## Saccharomyces cerevisiae NAB3 – Nuclear polyadenylated RNA-binding protein 3

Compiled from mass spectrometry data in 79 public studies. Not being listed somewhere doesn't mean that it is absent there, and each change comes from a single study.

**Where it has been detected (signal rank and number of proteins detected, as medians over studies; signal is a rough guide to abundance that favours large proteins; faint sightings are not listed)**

meiotic cells — no. 820 of 2600 (1 study)
cultured cells — no. 1100 of 3200 (71 studies, middle half 850 to 1300)
colonies — no. 1200 of 2500 (1 study)

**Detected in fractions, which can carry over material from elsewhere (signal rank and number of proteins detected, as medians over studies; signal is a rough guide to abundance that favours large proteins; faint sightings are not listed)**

cultured cells, nucleus — no. 380 of 3400 (1 study)
cultured cells, 24,000 g pellet — no. 920 of 3400 (1 study)
cultured cells, insoluble fraction — no. 910 of 3300 (1 study)

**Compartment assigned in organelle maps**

cytosol (UniProt gives nucleus and nucleoplasm) — yeast cells

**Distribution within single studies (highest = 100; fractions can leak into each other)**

fractions of cultured cells: 24,000 g pellet 100, 78,000 g pellet 85, 1,000 g pellet 80, 12,000 g pellet 79, down to cytosol 44

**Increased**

diploid SK1 budding yeast cells | 10 h vs 0 h in sporulation medium | 1.7× (n=3)

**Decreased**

soluble fraction of Saccharomyces cerevisiae cultures | 46 °C for 30 min vs 25 °C | 2.3× (n=3)

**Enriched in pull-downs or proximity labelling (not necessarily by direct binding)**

anti-HA pull-downs from Saccharomyces cerevisiae cell lysates | HA-PUB1 WT pull-down vs background control pull-down | 6.9× (n=5)
anti-HA pull-downs from Saccharomyces cerevisiae cell lysates | HA-PUB1 mutant N pull-down vs background control pull-down | 2.9× (n=5)
anti-GFP pull-downs from Saccharomyces cerevisiae cells expressing GFP or GFP-Sgt1 | GFP-Sgt1 pull-down vs GFP alone, at 30 °C | 2.1× (n=4)
cobalt-affinity pull-downs from UV-irradiated Saccharomyces cerevisiae W303 cells | His-Hsc82 pull-down vs untagged strain pull-down | quantified only in His-Hsc82 WT (n=3)

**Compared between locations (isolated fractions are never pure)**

high-speed sedimentation fractions of cross-linked lysate of Saccharomyces cerevisiae cells expressing Myc-tagged Tpk3 | pellet vs supernatant fraction, unstressed | 1.8× higher (n=3)

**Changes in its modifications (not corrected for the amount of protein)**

S557 phosphorylation (P38996): Saccharomyces cerevisiae wild-type cells grown in synthetic dextrose complete medium | nitrogen starvation vs exponential growth, wild type | 1.8× lower (n=6)
T86 phosphorylation (P38996): Saccharomyces cerevisiae BY4741 cells | starvation vs exponential growth | 2.3× lower (n=2)